FLNB, Uncharacterized protein in Cavia porcellus

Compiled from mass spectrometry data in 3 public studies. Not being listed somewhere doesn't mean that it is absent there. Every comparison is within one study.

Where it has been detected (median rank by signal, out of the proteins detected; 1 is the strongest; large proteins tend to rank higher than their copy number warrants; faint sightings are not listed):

choroid: #18 of 6700 (1 study)
sclera: #27 of 6100 (1 study)
cochlea: #160 of 1300 (1 study)
retina: #570 of 6600 (1 study)

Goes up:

aortic constriction plus isoproterenol heart failure vs sham control [left ventricle free wall of guinea pig hearts]: 1.5-fold (n=4)